Title: Mus musculus Testis-specific gene A8 protein (Tsga8) [Q9JJL0]

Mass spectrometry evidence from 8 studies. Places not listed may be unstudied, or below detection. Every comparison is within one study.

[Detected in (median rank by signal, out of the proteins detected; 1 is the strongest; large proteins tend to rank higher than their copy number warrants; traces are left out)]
- round spermatids; rank 370 of 6100 (2 studies, 250 to 490)
- testis; rank 1300 of 5200 (5 studies, 210 to 2700)
- mini-oocytes; rank 3000 of 6000 (1 study)

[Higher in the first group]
- round spermatids vs late diplotene spermatocytes — sorted male germ cells from mouse testis — 56× (n=3)

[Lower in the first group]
- human aromatase overexpression (AROM+) vs wild type — testis of 11-month-old male mice — 4.3× (n=3)
- Mov10l1 conditional knockout vs littermate control — testes of adult mice — 3.5× (n=5)